## Proteins in lesional skin tape strips from adults with atopic dermatitis before abrocitinib [1-343 of 3437]

Tape strips were collected from eczematous (lesional) skin of adults with moderate-to-severe atopic dermatitis. These patients were about to start abrocitinib, an oral selective inhibitor of Janus kinase 1. Tape stripping samples the upper epidermis, and in inflamed skin it also samples whatever exudate sits on the surface.

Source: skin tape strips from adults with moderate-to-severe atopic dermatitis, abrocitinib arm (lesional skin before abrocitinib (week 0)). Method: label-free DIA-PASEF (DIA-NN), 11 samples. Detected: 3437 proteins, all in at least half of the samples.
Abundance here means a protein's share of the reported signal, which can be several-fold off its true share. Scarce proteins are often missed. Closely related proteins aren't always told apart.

symbol,name,abundance (%)
KRT14,"Keratin, type I cytoskeletal 14",9.3
KRT5,"Keratin, type II cytoskeletal 5",3.3
KRT1,"Keratin, type II cytoskeletal 1",2.6
ALB,Albumin,2.3
KRT6B,"Keratin, type II cytoskeletal 6B",2.3
Immunoglobulin,Immunoglobulin gamma-1 heavy chain,2.1
KRT10,"Keratin, type I cytoskeletal 10",2.1
S100A7,Protein S100-A7,2
KRT19,"Keratin, type I cytoskeletal 19",2
KRT2,"Keratin, type II cytoskeletal 2 epidermal",1.8
IGHG2,Immunoglobulin heavy constant gamma 2,1.8
S100A8,Protein S100-A8,1.4
ACTB/ACTG1,"Actin, cytoplasmic 1",1.3
KRT6A,"Keratin, type II cytoskeletal 6A",1.2
SERPINB3,Serpin B3,1.1
DEFA1/DEFA3,Neutrophil defensin 1,0.97
H4C1,Histone H4,0.95
S100A9,Protein S100-A9,0.92
DSP,Desmoplakin,0.91
CDSN,Corneodesmosin,0.79
CSTA,Cystatin-A,0.74
KRT16,"Keratin, type I cytoskeletal 16",0.74
JUP,Junction plakoglobin,0.73
H2BC12/H2BC12L/H2BC5/…,Histone H2B type 1-K,0.72
CALML5,Calmodulin-like protein 5,0.65
KRT17,"Keratin, type I cytoskeletal 17",0.57
HBB,Hemoglobin subunit beta,0.54
PKM,Pyruvate kinase PKM,0.54
FABP5,Fatty acid-binding protein 5,0.49
PLEC,Plectin,0.49
BLMH,Bleomycin hydrolase,0.48
ANXA2,Annexin A2,0.48
H2AC11/H2AC7/H2AC20/…,Histone H2A type 1,0.48
CTSD,Cathepsin D,0.48
RPS27A,Ubiquitin-ribosomal protein eS31 fusion protein,0.48
PPIA,Peptidyl-prolyl cis-trans isomerase A,0.46
DSC1,Desmocollin-1,0.44
KPRP,Keratinocyte proline-rich protein,0.44
DSG1,Desmoglein-1,0.44
LGALS7,Galectin-7,0.39
CASP14,Caspase-14,0.38
APOA1,Apolipoprotein A-I,0.37
HSPA8,Heat shock cognate 71 kDa protein,0.36
TF,Serotransferrin,0.34
ENO1,Alpha-enolase,0.31
KPLCE,Protein KPLCE,0.28
IGHA1,Immunoglobulin heavy constant alpha 1,0.28
SFN,14-3-3 protein sigma,0.27
SPRR1B/SPRR1A,Cornifin-B,0.27
GAPDH,Glyceraldehyde-3-phosphate dehydrogenase,0.27
HBA1,Hemoglobin subunit alpha,0.27
PRDX1,Peroxiredoxin-1,0.27
EPPK1,Epiplakin,0.27
LDHA,L-lactate dehydrogenase A chain,0.26
EEF1A1P5,Putative elongation factor 1-alpha-like 3,0.25
IDE,Insulin-degrading enzyme,0.25
TGM3,Protein-glutamine gamma-glutamyltransferase E,0.25
POF1B,Protein POF1B,0.25
KRT6C,"Keratin, type II cytoskeletal 6C",0.24
PSAP,Prosaposin,0.24
ASPRV1,Retroviral-like aspartic protease 1,0.23
SPRR2D,Small proline-rich protein 2D,0.23
AZGP1,Zinc-alpha-2-glycoprotein,0.22
KRT78,"Keratin, type II cytoskeletal 78",0.21
TXN,Thioredoxin,0.21
PRKDC,DNA-dependent protein kinase catalytic subunit,0.21
LMNA,Prelamin-A/C,0.21
HERC4,Probable E3 ubiquitin-protein ligase HERC4,0.2
RAB10,Ras-related protein Rab-10,0.2
ARG1,Arginase-1,0.2
PKP1,Plakophilin-1,0.19
FGB,Fibrinogen beta chain,0.19
EZR,Ezrin,0.19
HSPA5,Endoplasmic reticulum chaperone BiP,0.18
DSC3,Desmocollin-3,0.18
GSDMA,Gasdermin-A,0.17
MPO,Myeloperoxidase,0.17
MIF,Macrophage migration inhibitory factor,0.17
NCCRP1,F-box only protein 50,0.17
HSPB1,Heat shock protein beta-1,0.16
IGKV3-15,Immunoglobulin kappa variable 3-15,0.15
S100A14,Protein S100-A14,0.15
EEF2,Elongation factor 2,0.15
FGG,Fibrinogen gamma chain,0.15
A2M,Alpha-2-macroglobulin,0.14
C3,Complement C3,0.14
EVPL,Envoplakin,0.14
KRT77,"Keratin, type II cytoskeletal 1b",0.14
C4A,Complement C4-A,0.14
TPM3,Tropomyosin alpha-3 chain,0.14
VCP,Transitional endoplasmic reticulum ATPase,0.14
YWHAZ,14-3-3 protein zeta/delta,0.14
PRDX6,Peroxiredoxin-6,0.14
FLNB,Filamin-B,0.14
TUBA1B,Tubulin alpha-1B chain,0.13
AHNAK,Neuroblast differentiation-associated protein AHNAK,0.13
PPL,Periplakin,0.13
HSPA1A/HSPA1B,Heat shock 70 kDa protein 1A,0.13
ALDOA,Fructose-bisphosphate aldolase A,0.13
ANXA1,Annexin A1,0.13
HSP90AB1,Heat shock protein HSP 90-beta,0.13
SERPINA1,Alpha-1-antitrypsin,0.13
CSTB,Cystatin-B,0.13
KRT15,"Keratin, type I cytoskeletal 15",0.12
CFL1,Cofilin-1,0.12
SERPINB5,Serpin B5,0.12
IGKV4-1,Immunoglobulin kappa variable 4-1,0.12
TUBB4B,Tubulin beta-4B chain,0.12
TUBA4A,Tubulin alpha-4A chain,0.12
TAGLN2,Transgelin-2,0.12
SERPINA12,Serpin A12,0.12
FGA,Fibrinogen alpha chain,0.12
A2ML1,Alpha-2-macroglobulin-like protein 1,0.11
FLNA,Filamin-A,0.11
RACK1,Small ribosomal subunit protein RACK1,0.11
LY6G6C,Lymphocyte antigen 6 complex locus protein G6c,0.11
RPLP2,Large ribosomal subunit protein P2,0.11
TPI1,Triosephosphate isomerase,0.11
SERPINB4,Serpin B4,0.11
FLG2,Filaggrin-2,0.11
PSAPL1,Proactivator polypeptide-like 1,0.11
CALML3,Calmodulin-like protein 3,0.11
CST6,Cystatin-M,0.11
SERPINB7,Serpin B7,0.1
EIF6,Eukaryotic translation initiation factor 6,0.1
KRT80,"Keratin, type II cytoskeletal 80",0.1
ACTN4,Alpha-actinin-4,0.1
CAT,Catalase,0.1
HSPA6,Heat shock 70 kDa protein 6,0.1
PEBP1,Phosphatidylethanolamine-binding protein 1,0.1
HPX,Hemopexin,0.1
KRT23,"Keratin, type I cytoskeletal 23",0.1
KLK9,Kallikrein-9,0.1
PFN1,Profilin-1,0.1
CAPN1,Calpain-1 catalytic subunit,0.1
GSN,Gelsolin,0.099
IGKV3-20,Immunoglobulin kappa variable 3-20,0.098
ALOX12B,"Arachidonate 12-lipoxygenase, 12R-type",0.098
LCP1,Plastin-2,0.096
IGHM,Immunoglobulin heavy constant mu,0.095
KLK7,Kallikrein-7,0.094
PKP3,Plakophilin-3,0.093
CKMT1A,"Creatine kinase U-type, mitochondrial",0.093
TGM1,Protein-glutamine gamma-glutamyltransferase K,0.092
MACF1,"Microtubule-actin cross-linking factor 1, isoforms 1/2/3/4/5",0.092
RAB5A,Ras-related protein Rab-5A,0.092
S100A2,Protein S100-A2,0.092
MYH9,Myosin-9,0.092
LTF,Lactotransferrin,0.091
LYZ,Lysozyme C,0.09
ARF3/ARF1,ADP-ribosylation factor 3,0.09
RPS8,Small ribosomal subunit protein eS8,0.089
SERPINB12,Serpin B12,0.088
IGKV2-28/IGKV2D-28,Immunoglobulin kappa variable 2-28,0.088
CAPZA1,F-actin-capping protein subunit alpha-1,0.087
SOD1,Superoxide dismutase [Cu-Zn],0.086
IL36G,Interleukin-36 gamma,0.086
UGP2,UTP--glucose-1-phosphate uridylyltransferase,0.086
GSTP1,Glutathione S-transferase P,0.083
S100A10,Protein S100-A10,0.082
MYL6,Myosin light polypeptide 6,0.082
TYMP,Thymidine phosphorylase,0.081
LAMP2,Lysosome-associated membrane glycoprotein 2,0.08
SLC25A5,ADP/ATP translocase 2,0.08
RPS9,Small ribosomal subunit protein uS4,0.078
HAL,Histidine ammonia-lyase,0.076
LGALS3,Galectin-3,0.076
HSP90B1,Endoplasmin,0.075
CAP1,Adenylyl cyclase-associated protein 1,0.075
ANXA5,Annexin A5,0.073
H1-5,Histone H1.5,0.073
TMED10,Transmembrane emp24 domain-containing protein 10,0.073
GGCT,Gamma-glutamylcyclotransferase,0.073
RAB14,Ras-related protein Rab-14,0.072
IGHV1-2,Immunoglobulin heavy variable 1-2,0.072
DCD,Dermcidin,0.072
EIF4A1,Eukaryotic initiation factor 4A-I,0.072
RPS3,Small ribosomal subunit protein uS3,0.072
TUBB,Tubulin beta chain,0.071
PSMA1,Proteasome subunit alpha type-1,0.071
MYL12B/MYL12A,Myosin regulatory light chain 12B,0.071
VTN,Vitronectin,0.071
PSMA7,Proteasome subunit alpha type-7,0.07
ARPC4,Actin-related protein 2/3 complex subunit 4,0.07
TALDO1,Transaldolase,0.07
ANXA8L1,Annexin A8-like protein 1,0.07
CPA4,Carboxypeptidase A4,0.069
HP,Haptoglobin,0.069
RNASE6,Ribonuclease K6,0.068
RPS6,Small ribosomal subunit protein eS6,0.067
RNH1,Ribonuclease inhibitor,0.067
PIP,Prolactin-inducible protein,0.067
RAB7A,Ras-related protein Rab-7a,0.066
ACTR3,Actin-related protein 3,0.065
RPL12,Large ribosomal subunit protein uL11,0.065
ASAH1,Acid ceramidase,0.065
HSP90AA1,Heat shock protein HSP 90-alpha,0.065
SERPING1,Plasma protease C1 inhibitor,0.064
ATP5F1B,"ATP synthase F(1) complex subunit beta, mitochondrial",0.063
LARS1,"Leucine--tRNA ligase, cytoplasmic",0.063
VCL,Vinculin,0.063
TREX2,Three prime repair exonuclease 2,0.062
ATP5F1A,"ATP synthase F(1) complex subunit alpha, mitochondrial",0.062
AP2A1,AP-2 complex subunit alpha-1,0.062
SLURP2,Secreted Ly-6/uPAR domain-containing protein 2,0.061
PGK1,Phosphoglycerate kinase 1,0.061
IL36RN,Interleukin-36 receptor antagonist protein,0.061
IVL,Involucrin,0.061
KRT72,"Keratin, type II cytoskeletal 72",0.06
GBA1,Lysosomal acid glucosylceramidase,0.06
GPI,Glucose-6-phosphate isomerase,0.06
RPS25,Small ribosomal subunit protein eS25,0.06
ACTR2,Actin-related protein 2,0.059
WDR1,WD repeat-containing protein 1,0.059
LGALS3BP,Galectin-3-binding protein,0.058
P4HB,Protein disulfide-isomerase,0.058
GM2A,Ganglioside GM2 activator,0.058
SERPINB2,Plasminogen activator inhibitor 2,0.058
RPL11,Large ribosomal subunit protein uL5,0.057
VIM,Vimentin,0.057
DBI,Acyl-CoA-binding protein,0.057
LCN2,Neutrophil gelatinase-associated lipocalin,0.056
H1-4,Histone H1.4,0.056
SYPL1,Synaptophysin-like protein 1,0.056
UBE2D3,Ubiquitin-conjugating enzyme E2 D3,0.055
PDIA3,Protein disulfide-isomerase A3,0.055
ME1,NADP-dependent malic enzyme,0.055
PRTN3,Myeloblastin,0.055
DYNC1H1,Cytoplasmic dynein 1 heavy chain 1,0.055
PSMA6,Proteasome subunit alpha type-6,0.054
RPL6,Large ribosomal subunit protein eL6,0.054
RPSA2/RPSA,Small ribosomal subunit protein uS2B,0.054
PCBP1,Poly(rC)-binding protein 1,0.053
TRIM29,Tripartite motif-containing protein 29,0.053
ANXA7,Annexin A7,0.053
FLG,Filaggrin,0.052
RPL23A,Large ribosomal subunit protein uL23,0.052
GGH,Gamma-glutamyl hydrolase,0.052
VAT1,Synaptic vesicle membrane protein VAT-1 homolog,0.052
ANXA4,Annexin A4,0.052
MDH1,"Malate dehydrogenase, cytoplasmic",0.051
PCBP2,Poly(rC)-binding protein 2,0.05
RAN,GTP-binding nuclear protein Ran,0.05
TTR,Transthyretin,0.05
DDX39A,ATP-dependent RNA helicase DDX39A,0.05
IQGAP1,Ras GTPase-activating-like protein IQGAP1,0.049
ORM1,Alpha-1-acid glycoprotein 1,0.049
APOD,Apolipoprotein D,0.049
RPL22,Large ribosomal subunit protein eL22,0.049
RPS15A,Small ribosomal subunit protein uS8,0.049
RHOA,Transforming protein RhoA,0.049
RPL4,Large ribosomal subunit protein uL4,0.049
SPRR2F,Small proline-rich protein 2F,0.047
PNP,Purine nucleoside phosphorylase,0.047
IGHV3-30/IGHV3-30-5,Immunoglobulin heavy variable 3-30,0.047
LYPLA1,Acyl-protein thioesterase 1,0.047
JCHAIN,Immunoglobulin J chain,0.047
RAB11B,Ras-related protein Rab-11B,0.047
SDR9C7,Short-chain dehydrogenase/reductase family 9C member 7,0.046
RPS12,Small ribosomal subunit protein eS12,0.046
USP7,Ubiquitin carboxyl-terminal hydrolase 7,0.046
MDH2,"Malate dehydrogenase, mitochondrial",0.046
APOA2,Apolipoprotein A-II,0.046
H3-7,Histone H3-7,0.046
CTSB,Cathepsin B,0.046
SERPINB8,Serpin B8,0.045
DDB1,DNA damage-binding protein 1,0.045
PLG,Plasminogen,0.045
CAPZB,F-actin-capping protein subunit beta,0.045
ENO3,Beta-enolase,0.045
EEF1G,Elongation factor 1-gamma,0.044
SBSN,Suprabasin,0.044
GSTO1,Glutathione S-transferase omega-1,0.044
NPEPPS,Puromycin-sensitive aminopeptidase,0.044
MYCBP2,E3 ubiquitin-protein ligase MYCBP2,0.044
DSTN,Destrin,0.043
KHSRP,Far upstream element-binding protein 2,0.043
COX7A2,"Cytochrome c oxidase subunit 7A2, mitochondrial",0.043
RPL30,Large ribosomal subunit protein eL30,0.043
MT-CO2,Cytochrome c oxidase subunit 2,0.043
S100A16,Protein S100-A16,0.043
HNRNPA1,Heterogeneous nuclear ribonucleoprotein A1,0.043
HEXB,Beta-hexosaminidase subunit beta,0.043
PLS3,Plastin-3,0.042
CAPNS2,Calpain small subunit 2,0.042
PLBD1,Phospholipase B-like 1,0.042
TECR,Very-long-chain enoyl-CoA reductase,0.042
CA2,Carbonic anhydrase 2,0.041
EEF1D,Elongation factor 1-delta,0.041
DDX3X,ATP-dependent RNA helicase DDX3X,0.041
VDAC1,Non-selective voltage-gated ion channel VDAC1,0.041
RAC1,Ras-related C3 botulinum toxin substrate 1,0.041
KLK6,Kallikrein-6,0.041
KRT34,"Keratin, type I cuticular Ha4",0.041
NAMPT,Nicotinamide phosphoribosyltransferase,0.041
CTSC,Dipeptidyl peptidase 1,0.041
DDX17,Probable ATP-dependent RNA helicase DDX17,0.04
ARPC5,Actin-related protein 2/3 complex subunit 5,0.04
ECM1,Extracellular matrix protein 1,0.04
PPIB,Peptidyl-prolyl cis-trans isomerase B,0.039
GDI2,Rab GDP dissociation inhibitor beta,0.039
CFH,Complement factor H,0.039
NME1,Nucleoside diphosphate kinase A,0.039
KNG1,Kininogen-1,0.039
CLTC,Clathrin heavy chain 1,0.039
RPL27A,Large ribosomal subunit protein uL15,0.039
RPS16,Small ribosomal subunit protein uS9,0.039
CDC5L,Cell division cycle 5-like protein,0.039
VPS26A,Vacuolar protein sorting-associated protein 26A,0.039
IDH1,Isocitrate dehydrogenase [NADP] cytoplasmic,0.038
FSCN1,Fascin,0.038
KRT3,"Keratin, type II cytoskeletal 3",0.038
PRDX2,Peroxiredoxin-2,0.038
SORD,Sorbitol dehydrogenase,0.038
BAG6,Large proline-rich protein BAG6,0.037
CALM1/CALM2/CALM3,Calmodulin-1,0.037
IGLV1-47,Immunoglobulin lambda variable 1-47,0.037
CYB5R1,NADH-cytochrome b5 reductase 1,0.037
IGHV1-69,Immunoglobulin heavy variable 1-69,0.037
ITIH2,Inter-alpha-trypsin inhibitor heavy chain H2,0.037
S100A6,Protein S100-A6,0.037
ARPC5L,Actin-related protein 2/3 complex subunit 5-like protein,0.036
ERLIN2,Erlin-2,0.036
GNAS,Guanine nucleotide-binding protein G(s) subunit alpha isoforms short,0.036
PHGDH,D-3-phosphoglycerate dehydrogenase,0.036
SNRPD3,Small nuclear ribonucleoprotein Sm D3,0.036
RPS11,Small ribosomal subunit protein uS17,0.036
ALDH9A1,4-trimethylaminobutyraldehyde dehydrogenase,0.036
RPS2,Small ribosomal subunit protein uS5,0.036
CP,Ceruloplasmin,0.036
ARPC2,Actin-related protein 2/3 complex subunit 2,0.035
PSMB1,Proteasome subunit beta type-1,0.035
CTSA,Lysosomal protective protein,0.035
YWHAE,14-3-3 protein epsilon,0.035
PSMA4,Proteasome subunit alpha type-4,0.035
RPS21,Small ribosomal subunit protein eS21,0.035
MSN,Moesin,0.035
EEF1B2,Elongation factor 1-beta,0.035
HMOX1,Heme oxygenase 1,0.035
SULT2B1,Sulfotransferase 2B1,0.035
PSME1,Proteasome activator complex subunit 1,0.035
PARK7,Parkinson disease protein 7,0.035
AHCY,Adenosylhomocysteinase,0.035

Several blood proteins rank high: albumin, IgG heavy chains, hemoglobin beta, apolipoprotein A-I and transferrin. This is consistent with serum and blood leaking through inflamed, damaged skin. Alongside the usual epidermal keratins are the injury-associated keratins 6, 16 and 17 and the inflammatory S100 proteins A7, A8 and A9.